## Maternal liver lipids 5 hours after intratracheal LPS in pregnant mice (negative-ion mode)

Pregnant mice at gestational day 17 received 1 µg lipopolysaccharide (LPS) or vehicle into the trachea, and maternal livers were compared five hours later. LPS, an endotoxin from Gram-negative bacteria, signals through TLR4 to cause acute lung inflammation that also engages the liver. Lipids were profiled by reversed-phase ion-mobility time-of-flight mass spectrometry in negative-ion mode.

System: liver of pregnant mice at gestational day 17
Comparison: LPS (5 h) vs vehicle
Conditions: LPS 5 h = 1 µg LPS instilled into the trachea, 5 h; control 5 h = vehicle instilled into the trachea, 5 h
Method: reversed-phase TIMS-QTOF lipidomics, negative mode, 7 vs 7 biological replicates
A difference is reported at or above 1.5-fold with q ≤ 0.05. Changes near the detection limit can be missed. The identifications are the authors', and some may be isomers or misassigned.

Of 512 compounds compared, 13 were higher and 8 lower in “LPS 5 h” than in “control 5 h”.

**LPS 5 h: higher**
Molecule,Fold change
PG 16:1_18:3,2.2×
PG 18:2_18:3,1.9×
LPG 18:0,1.8×
FA 16:0,1.8×
PC 20:5_22:6,1.8×
Cer 42:2;O3,1.6×
NAPE 22:6_18:4,1.6×
PC 18:2_18:2,1.6×
PG 16:0_20:2,1.5×
PC 20:4_22:6,1.5×
PC 22:6_22:6,1.5×
PE 18:2_20:4,1.5×
NAPE 22:6_18:3,1.5×

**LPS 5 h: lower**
Name,Fold change
Cer 21:0;O2/19:1,2×
NAPE 22:6_14:0,1.9×
Cer 44:1;O2,1.8×
Cer 22:0;O2/19:0;O,1.8×
Cer 44:2;O2,1.7×
Cer 42:0;O3,1.7×
PE 16:0_18:0,1.6×
Cer 20:0;O2/20:0;O,1.6×

Very-long-chain and hydroxylated ceramides, such as Cer 44:1;O2, Cer 44:2;O2 and Cer 42:0;O3, are lower after LPS. Phosphatidylcholines carrying two polyunsaturated chains (PC 20:5_22:6, PC 20:4_22:6, PC 22:6_22:6) and two linolenate-containing PG species (PG 16:1_18:3, PG 18:2_18:3) are higher. Reduced feeding in sick animals may contribute to these shifts.